**Drosophila melanogaster Atat (Alpha-tubulin N-acetyltransferase 1)**

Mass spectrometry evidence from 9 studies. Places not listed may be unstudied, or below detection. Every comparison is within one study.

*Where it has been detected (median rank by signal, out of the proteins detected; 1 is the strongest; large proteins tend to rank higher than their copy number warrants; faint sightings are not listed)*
head	#530 of 5300 (3 studies, 470 to 950)
testis	#1500 of 5700 (1 study)
prepupa	#2500 of 6900 (1 study)
larva	#2300 of 5100 (2 studies, 2000 to 2600)
S2R+ cells	#2400 of 4200 (1 study)

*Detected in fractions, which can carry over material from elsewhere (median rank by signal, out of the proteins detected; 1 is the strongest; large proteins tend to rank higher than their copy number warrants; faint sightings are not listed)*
brain, mitochondria	#220 of 2000 (1 study)

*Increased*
dissected guts of adult male Drosophila melanogaster; P. entomophila infection (16 h) vs uninfected: 2.9× (n=5)
dissected guts of adult female Drosophila melanogaster; P. entomophila infection (16 h) vs uninfected: 2.4× (n=5)